# Protein S100-A7A (S100A7A), Homo sapiens

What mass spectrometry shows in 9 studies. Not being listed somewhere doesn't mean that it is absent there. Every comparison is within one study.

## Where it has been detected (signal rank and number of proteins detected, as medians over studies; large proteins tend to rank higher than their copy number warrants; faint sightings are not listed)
head and neck squamous cell carcinoma tumor; rank 71 of 9200 (1 study)
stratum corneum; rank 50 of 3500 (1 study)
organotypic epidermis; rank 110 of 6700 (1 study)
tumor interstitial fluid; rank 300 of 2200 (1 study)
skin organoid epidermis; rank 860 of 7100 (1 study)
epidermis; rank 720 of 1900 (1 study)
epidermis of skin equivalent; rank 1100 of 3700 (1 study)
skin; rank 1700 of 4100 (2 studies, 620 to 2800)